**Probable protein phosphatase 2C 59 (Os06g0698300), Oryza sativa**

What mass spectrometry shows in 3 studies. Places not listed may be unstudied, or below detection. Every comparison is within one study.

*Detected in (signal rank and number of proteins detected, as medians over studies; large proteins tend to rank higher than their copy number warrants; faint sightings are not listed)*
anther [rank 880 of 1700 (1 study)]
leaf (Oryza sativa with Magnaporthe oryzae) [rank 1400 of 2300 (1 study)]
seed [rank 2300 of 6000 (1 study)]

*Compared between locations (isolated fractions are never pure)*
seed vs leaf — Oryza sativa — quantified only in seed (n=3)